# Sperm-associated antigen 16 protein (Spag16) in Mus musculus

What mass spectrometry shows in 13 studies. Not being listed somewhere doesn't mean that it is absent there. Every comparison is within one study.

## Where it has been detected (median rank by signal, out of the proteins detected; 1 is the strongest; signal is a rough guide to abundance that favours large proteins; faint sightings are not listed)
round spermatids — #1100 of 6100 (2 studies, 670 to 1500)
testis — #1400 of 4400 (7 studies, 1000 to 2400)
sperm — #1600 of 4600 (2 studies, 1300 to 1900)
forebrain — #5200 of 7600 (1 study)

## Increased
zygotene vs leptotene spermatocytes — sorted male germ cells from mouse testis — 2.1-fold (n=3)
early diplotene vs late pachytene spermatocytes — sorted male germ cells from mouse testis — 1.7-fold (n=3)

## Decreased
human aromatase overexpression (AROM+) vs wild type — testis of 11-month-old male mice — 2.2-fold (n=3)
NHWD870 (4 mg/kg, 3 weeks) vs untreated — testis of six-week-old male C57 mice — 1.4-fold (n=3)